Title: Flavobacterium johnsoniae Fjoh_1873 – PKD domain containing protein

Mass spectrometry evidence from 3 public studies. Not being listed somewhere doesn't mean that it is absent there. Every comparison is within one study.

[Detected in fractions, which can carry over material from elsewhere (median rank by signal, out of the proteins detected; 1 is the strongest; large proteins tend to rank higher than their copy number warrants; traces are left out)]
• cultured cells, outer membrane; no. 170 of 1800 (1 study)
• cultured cells, culture medium; no. 160 of 1200 (1 study)
• cultured cells, membranes; no. 210 of 1700 (2 studies, 160 to 260)
• cultured cells, soluble fraction; no. 620 of 2400 (1 study)

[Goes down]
• BamA depletion (aTC removed 6 h) vs BamA induced (with aTC), in membranes of Flavobacterium johnsoniae UW101 bamA depletion strain grown in CYE medium: 2.6x (n=3)